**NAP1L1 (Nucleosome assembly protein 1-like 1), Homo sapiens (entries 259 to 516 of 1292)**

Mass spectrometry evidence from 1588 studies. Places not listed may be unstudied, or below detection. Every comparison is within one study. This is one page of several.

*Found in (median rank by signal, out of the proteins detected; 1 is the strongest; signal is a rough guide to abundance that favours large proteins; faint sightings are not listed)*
MDA-MB-231-LM2 cells [#360 of 5600 (1 study)]
UT-7 cells [#370 of 5900 (1 study)]
NALM-6 cells [#440 of 8100 (1 study)]
SEM cells [#440 of 8100 (1 study)]
urothelial cells [#420 of 7500 (1 study)]
iPSC-derived neurons [#400 of 6800 (6 studies, 66 to 670)]
ME-1 cells [#370 of 5800 (1 study)]
AMO-1 cells [#310 of 3900 (2 studies, 180 to 440)]
pancreatic stellate cells [#250 of 2600 (2 studies, 210 to 290)]
JJN-3 cells [#460 of 8400 (1 study)]
blood outgrowth endothelial cells [#450 of 8300 (1 study)]
lung endothelial cells [#460 of 8500 (1 study)]
OECM-1 cells [#400 of 6700 (1 study)]
CD34+ bone marrow cells [#320 of 4100 (1 study)]
HFE cells [#200 of 1700 (1 study)]
urothelial cells (Homo sapiens with BK polyomavirus) [#430 of 7500 (1 study)]
ACH-3P cells [#260 of 2600 (1 study)]
HUVEC [#400 of 6000 (7 studies, 120 to 690)]
NCI-H838 cells [#290 of 3100 (1 study)]
BJ-5ta cells [#410 of 6400 (1 study)]
HCC38 cells [#160 of 960 (1 study)]
VL-17A cells [#400 of 6100 (1 study)]
umbilical vein endothelial cells [#330 of 4100 (6 studies, 230 to 990)]
THP-1 cells [#350 of 4400 (20 studies, middle half 220 to 450)]
HEL cells [#390 of 5500 (1 study)]
T cells [#320 of 3700 (7 studies, 140 to 820)]
liver endothelial cells [#480 of 8400 (1 study)]
granulosa cells [#330 of 4000 (4 studies, 200 to 470)]
SW480 cells [#430 of 6500 (9 studies, middle half 390 to 1200)]
pluripotent stem cell-derived neurons [#340 of 4100 (1 study)]
HAP1 cells [#450 of 7000 (12 studies, middle half 190 to 650)]
U937 cells [#410 of 5800 (5 studies, 220 to 820)]
iPSC-derived midbrain dopaminergic neurons [#440 of 6800 (2 studies, 320 to 570)]
Ewing sarcoma xenograft tumors (Homo sapiens with Mus musculus) [#400 of 5600 (1 study)]
mobilized peripheral blood CD34+ cells [#490 of 8300 (1 study)]
T-ALL cells [#380 of 4800 (2 studies, 250 to 500)]
Huh7 cells (Homo sapiens with Dengue virus) [#230 of 1800 (1 study)]
MD55A3 cells [#480 of 7700 (1 study)]
hTERT-BJ-5ta fibroblasts [#270 of 2300 (1 study)]
synovial fibroblasts [#260 of 2200 (3 studies, 210 to 990)]
MV4-11 cells [#460 of 6700 (5 studies, 230 to 1500)]
Huh7 cells [#450 of 6500 (14 studies, middle half 260 to 840)]
HPDE cells [#280 of 2500 (1 study)]
C-28/I2 cells [#340 of 3800 (1 study)]
92-1 cells [#300 of 2900 (1 study)]
22Rv1 cells [#400 of 5100 (9 studies, middle half 250 to 610)]
osteosarcoma cells [#470 of 7100 (1 study)]
VCaP cells [#440 of 6300 (2 studies, 220 to 670)]
MO3.13 cells [#240 of 1800 (4 studies, 46 to 340)]
N/TERT keratinocytes [#390 of 4700 (1 study)]
KMS-34 cells [#390 of 4700 (1 study)]
A431 cells [#450 of 6200 (4 studies, 95 to 1500)]
THP-1 macrophages [#320 of 3200 (11 studies, middle half 270 to 520)]
EA.hy926 cells [#510 of 7900 (2 studies, 97 to 920)]
SET-2 cells [#440 of 5900 (1 study)]
HFFF-TERT fibroblasts [#480 of 6900 (2 studies, 450 to 500)]
WM239A cells [#490 of 7200 (1 study)]
cultured cancer cells [#530 of 8300 (1 study)]
Hs 766T cells [#280 of 2400 (2 studies, 270 to 300)]
HSC-6 cells [#330 of 3200 (1 study)]
LN-229 cells [#260 of 2000 (2 studies, 170 to 350)]
coronary artery smooth muscle cells [#350 of 3600 (2 studies, 340 to 360)]
renal proximal tubular epithelial cells (Homo sapiens with BK polyomavirus) [#510 of 7500 (1 study)]
RT-112 cells [#300 of 2600 (2 studies, 190 to 410)]
BxPC-3 cells [#340 of 3300 (3 studies, 340 to 420)]
THP-1 cells (Homo sapiens with Mycobacterium marinum) [#330 of 3100 (1 study)]
HFFF-TERT fibroblasts (Homo sapiens with Vaccinia virus) [#490 of 6900 (2 studies, 470 to 520)]
cortical organoids [#410 of 4800 (5 studies, 100 to 760)]
TT cells [#530 of 8100 (1 study)]
aortic smooth muscle cells [#430 of 5300 (1 study)]
breast cell lines [#290 of 2300 (1 study)]
PC-3 and PC-3M cells [#310 of 2600 (1 study)]
293T cells [#440 of 5400 (2 studies, 170 to 700)]
circulating osteoprogenitor cells [#320 of 2900 (1 study)]
myoblasts [#310 of 2700 (2 studies, 200 to 420)]
fibroblasts [#460 of 5700 (6 studies, 250 to 1600)]
CHLA-266 cells [#320 of 2700 (1 study)]
renal proximal tubular epithelial cells [#530 of 7500 (1 study)]
U251 cells [#450 of 5400 (3 studies, 400 to 510)]
prostate cancer cells [#410 of 4500 (4 studies, 120 to 1300)]
BT-474 cells [#470 of 5800 (4 studies, 310 to 1200)]
leukemic stem/progenitor cells [#540 of 7800 (1 study)]
GP2d cells [#490 of 6200 (1 study)]
MIA PaCa-2 cells [#450 of 5100 (13 studies, middle half 280 to 490)]
bone marrow stromal stem cells [#380 of 3700 (1 study)]
SK-N-BE(2) cells (Homo sapiens with Human alphaherpesvirus 3) [#470 of 5600 (1 study)]
A673 cells [#480 of 5900 (2 studies, 150 to 820)]
glioblastoma stem cells [#340 of 2900 (2 studies, 280 to 400)]
MCF7 cells [#400 of 4000 (37 studies, middle half 260 to 700)]
iPS cells [#370 of 3400 (5 studies, 110 to 730)]
H1944 cells [#330 of 2700 (1 study)]
Huh1 cells [#490 of 5900 (2 studies, 220 to 760)]
aortic endothelial cells [#500 of 6100 (2 studies, 420 to 580)]
C3A cells [#380 of 3400 (1 study)]
DKFZ-BT66 cells [#490 of 5700 (1 study)]
dermal fibroblasts [#470 of 5300 (10 studies, middle half 390 to 640)]
iPSC-derived cortical neurons [#480 of 5500 (2 studies, 230 to 740)]
1BR3-hTERT cells [#560 of 7400 (1 study)]
myotubes [#330 of 2500 (3 studies, 220 to 390)]
MKL-1 cells (Homo sapiens with Merkel cell polyomavirus) [#420 of 3900 (1 study)]
prostate tumor xenograft [#260 of 1500 (1 study)]
tumor pericytes [#500 of 5600 (1 study)]
myoblasts (Homo sapiens with Zika virus) [#380 of 3300 (1 study)]
bone marrow reticulocytes [#280 of 1700 (1 study)]
keratinocytes [#430 of 4100 (6 studies, 240 to 1900)]
iPSC-derived dopaminergic neurons [#630 of 8800 (1 study)]
lymphoma cell lines [#650 of 9100 (1 study)]
U-87 MG cells [#490 of 5200 (4 studies, 290 to 760)]
oral squamous cell carcinoma [#460 of 4600 (1 study)]
jejunal enteroids [#560 of 6700 (1 study)]
patient-derived tumoroids [#560 of 6600 (1 study)]
paraganglioma [#400 of 3500 (1 study)]
stem cell-derived cardiomyocyte aggregates [#430 of 4000 (1 study)]
SCaBER cells [#510 of 5400 (1 study)]
LM2 cells [#600 of 7400 (1 study)]
CuFi-5 cells [#420 of 3700 (1 study)]
C-33 A cells [#260 of 1400 (1 study)]
cytotrophoblast progenitor cells [#380 of 2900 (1 study)]
SK-N-SH cells (Homo sapiens with West Nile virus) [#400 of 3200 (1 study)]
H460 cells [#380 of 3000 (1 study)]
colorectal cancer organoids [#480 of 4600 (4 studies, 36 to 1800)]
KURAMOCHI cells [#500 of 5100 (1 study)]
CD8+ T cell clones [#380 of 2800 (1 study)]
KYSE-270 cells [#650 of 8300 (1 study)]
LNCaP cells [#500 of 5000 (8 studies, middle half 310 to 770)]
skin organoid epidermis [#600 of 7100 (1 study)]
glioblastoma tumor [#400 of 3100 (1 study)]
embryonic stem cells [#600 of 7100 (6 studies, 170 to 1100)]
gastric cancer cell lines [#620 of 7500 (1 study)]
SW48 cells [#420 of 3400 (1 study)]
AsPC-1 cells [#460 of 4000 (3 studies, 340 to 550)]
trophoblast stem cells [#490 of 4400 (1 study)]
OE33 cells [#500 of 4600 (2 studies, 310 to 690)]
HCCLM3 cells [#560 of 5800 (1 study)]
SKM-1 cells [#570 of 6000 (1 study)]
HPNE cells [#520 of 4900 (1 study)]
NCI-H1568 cells [#630 of 7200 (1 study)]
urothelial tumor cells [#460 of 3700 (1 study)]
articular chondrocytes [#470 of 4000 (2 studies, 460 to 480)]
brainstem organoids [#410 of 3000 (1 study)]
iPSC-derived neural cells [#680 of 8300 (1 study)]
Huh7 cells (Homo sapiens with Severe acute respiratory syndrome coronavirus 2) [#580 of 5900 (2 studies, 250 to 910)]
A549-hACE2 cells (Homo sapiens with Severe acute respiratory syndrome coronavirus 2) [#620 of 6700 (1 study)]
OCI-Ly1 cells [#670 of 7900 (1 study)]
amniotic fluid cells [#390 of 2700 (1 study)]
ARPE-19 cells [#610 of 6600 (2 studies, 270 to 960)]
endothelial cells [#390 of 2700 (2 studies, 280 to 510)]
Mono-Mac-6 cells [#590 of 6000 (1 study)]
THP-1 macrophages (Homo sapiens with Vaccinia virus) [#650 of 7200 (1 study)]
HaCaT cells [#360 of 2200 (10 studies, middle half 280 to 410)]
LS180 cells [#800 of 11000 (1 study)]
293T cells (Homo sapiens with Severe acute respiratory syndrome coronavirus 2) [#670 of 7600 (1 study)]
alveolar type 2 epithelial cells [#390 of 2600 (1 study)]
HFF-1 cells [#530 of 4700 (4 studies, 180 to 590)]
patient-derived glioblastoma cells [#500 of 4100 (1 study)]
MCF7-TR cells [#430 of 3100 (1 study)]
HK-2 cells [#530 of 4600 (2 studies, 500 to 560)]
tumor-associated macrophages [#530 of 4700 (2 studies, 500 to 560)]
intestinal epithelial cell monolayers [#580 of 5500 (1 study)]
ABC-1 cells [#460 of 3300 (1 study)]
hCMEC/D3 cells [#590 of 5500 (2 studies, 140 to 1000)]
SUIT-2.028 cells [#330 of 1700 (1 study)]
IGROV1 cells [#570 of 5200 (1 study)]
neural retina [#230 of 810 (1 study)]
temporal cortex [#550 of 4800 (2 studies, 540 to 570)]
SW1710 cells [#400 of 2500 (1 study)]
regulatory T cells [#450 of 3100 (1 study)]
skeletal muscle organoids [#240 of 920 (1 study)]
OV231 cells [#680 of 7200 (1 study)]
liver metastasis [#680 of 7000 (1 study)]
MRC-5 cells [#400 of 2400 (2 studies, 200 to 590)]
H4 cells [#580 of 5100 (1 study)]
carotid artery [#380 of 2200 (1 study)]
glioblastoma [#480 of 3400 (8 studies, middle half 310 to 770)]
internal thoracic artery endothelial cells [#450 of 3000 (1 study)]
activated CD4+ T cells [#480 of 3400 (1 study)]
high-grade glioma [#490 of 3500 (2 studies, 460 to 520)]
HLE-B3 cells [#560 of 4600 (1 study)]
SW1463 cells [#770 of 8600 (1 study)]
urothelial tumoroids [#520 of 3800 (1 study)]
conventional CD4+ T cells [#460 of 3000 (1 study)]
MM6 cells [#640 of 5900 (1 study)]
skeletal muscle myotubes [#490 of 3400 (2 studies, 270 to 710)]
THP-1 cells (Homo sapiens with Semliki Forest virus) [#590 of 4900 (1 study)]
MEL202 R625G-DEG cells [#750 of 7900 (1 study)]
cortical neurons [#390 of 2200 (1 study)]
mammary epithelial and breast cancer cell lines [#550 of 4300 (1 study)]
pancreatic duct-like organoids [#610 of 5200 (2 studies, 450 to 770)]
skin fibroblasts [#540 of 4100 (9 studies, middle half 420 to 810)]
neurons [#640 of 5800 (1 study)]
menstrual blood-derived mesenchymal stem cells [#300 of 1300 (1 study)]
UMRC-2 cells [#420 of 2400 (1 study)]
A-498 cells [#630 of 5300 (2 studies, 130 to 1100)]
memory T cells [#640 of 5500 (1 study)]
SK-N-SH cells (Homo sapiens with Japanese encephalitis virus) [#490 of 3200 (1 study)]
dermal microvascular endothelial cells [#710 of 6700 (2 studies, 200 to 1200)]
WaGa cells (Homo sapiens with Merkel cell polyomavirus) [#560 of 4200 (1 study)]
HepAD38 cells [#580 of 4400 (1 study)]
peripheral blood leukemia cells [#660 of 5600 (3 studies, 640 to 940)]
low-density neutrophils [#500 of 3200 (1 study)]
MCF10A cells [#510 of 3400 (11 studies, middle half 400 to 900)]
CD3+ T cells [#490 of 3100 (1 study)]
HCC827 cells [#590 of 4500 (2 studies, 490 to 690)]
MKN cells [#410 of 2200 (1 study)]
PeTa cells [#530 of 3700 (1 study)]
thymus [#490 of 3100 (1 study)]
SK-N-BE(2) cells [#720 of 6600 (2 studies, 530 to 910)]
Caco-2 cells [#600 of 4500 (7 studies, 100 to 2600)]
CD8+ CAR-T cells [#710 of 6400 (1 study)]
dorsolateral prefrontal cortex [#480 of 2800 (1 study)]
lens [#270 of 880 (2 studies, 180 to 350)]
adrenal gland [#720 of 6300 (3 studies, 500 to 760)]
KM12L4a cells [#680 of 5600 (1 study)]
Merkel cell carcinoma xenograft tumor (Homo sapiens with Mus musculus) [#940 of 11000 (1 study)]
MUTZ-3 cells [#590 of 4200 (1 study)]
NCI-H23 cells [#670 of 5400 (2 studies, 160 to 1200)]
testicular peritubular cells [#460 of 2600 (2 studies, 390 to 530)]
low-grade serous ovarian carcinoma cell lines [#680 of 5500 (1 study)]
SK-N-SH cells [#530 of 3300 (1 study)]
bone marrow mesenchymal stem cells [#580 of 4000 (3 studies, 560 to 920)]
tumor interstitial fluid [#340 of 1400 (2 studies, 290 to 390)]
SGBS preadipocytes [#470 of 2600 (1 study)]
Calu-3 cells (Homo sapiens with Severe acute respiratory syndrome coronavirus 2) [#800 of 7400 (4 studies, 420 to 1800)]
UPMD2 cells [#520 of 3200 (1 study)]
SU.86.86 cells [#830 of 7900 (1 study)]
QH cells [#560 of 3500 (1 study)]
CHME3 cells [#580 of 3800 (1 study)]
SNU-423 cells [#760 of 6600 (1 study)]
HFF-1 cells (Homo sapiens with Monkeypox virus) [#520 of 3000 (1 study)]
monocyte-derived macrophages [#590 of 3900 (10 studies, middle half 380 to 750)]
A549-hACE2 cells [#770 of 6700 (1 study)]
HEK293T cells (Homo sapiens with Human immunodeficiency virus 2) [#270 of 810 (1 study)]
tonsil [#570 of 3600 (2 studies, 380 to 760)]
kidney tubular epithelial cells [#910 of 9200 (1 study)]
middle temporal gyrus [#540 of 3200 (1 study)]
Ishikawa cells [#690 of 5400 (2 studies, 160 to 1200)]
Caco-2 cells (Homo sapiens with Severe acute respiratory syndrome coronavirus 2) [#680 of 5100 (4 studies, 330 to 1000)]
TIG-3 cells [#780 of 6700 (1 study)]
sensorimotor cortex [#550 of 3200 (1 study)]
placenta barrier model [#810 of 7000 (1 study)]
GSC456 glioblastoma stem cells [#810 of 7000 (1 study)]
pancreatic cancer cell lines [#580 of 3500 (1 study)]
CD4+ T cells [#700 of 5200 (4 studies, 170 to 1200)]
RH36 cells [#640 of 4300 (1 study)]
HFF-1 cells (Homo sapiens with Human betaherpesvirus 5) [#690 of 5100 (1 study)]
bronchoalveolar lavage fluid [#550 of 3200 (2 studies, 280 to 820)]
differentiated neural progenitor cells [#760 of 5900 (1 study)]
HepG2 cells [#740 of 5700 (22 studies, middle half 410 to 1000)]
induced regulatory T cells [#580 of 3500 (1 study)]
medulla oblongata [#530 of 2900 (1 study)]
KBM-7 cells [#860 of 7500 (1 study)]
lymphoblastoid cells [#600 of 3600 (2 studies, 480 to 720)]
epithelial cells [#540 of 2900 (1 study)]
mural thrombus [#420 of 1700 (1 study)]
hepatic progenitor cells [#590 of 3400 (1 study)]
thrombus [#430 of 1800 (2 studies, 300 to 550)]
bone marrow mesenchymal stromal cells [#710 of 4800 (2 studies, 680 to 740)]
BT-549 cells [#780 of 5900 (4 studies, 190 to 1200)]